LOC100817682, FAD/NAD(P)-binding domain-containing protein in Glycine max

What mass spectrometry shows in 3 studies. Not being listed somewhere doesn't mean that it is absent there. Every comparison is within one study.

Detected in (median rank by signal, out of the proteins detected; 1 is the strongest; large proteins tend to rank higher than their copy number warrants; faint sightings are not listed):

root | rank 530 of 5500 (1 study)
leaf | rank 1000 of 7200 (1 study)
radicle | rank 1000 of 3100 (1 study)

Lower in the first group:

radicles of germinating soybean seeds | 50 mM CaCl2 vs water | 6.5x (n=3)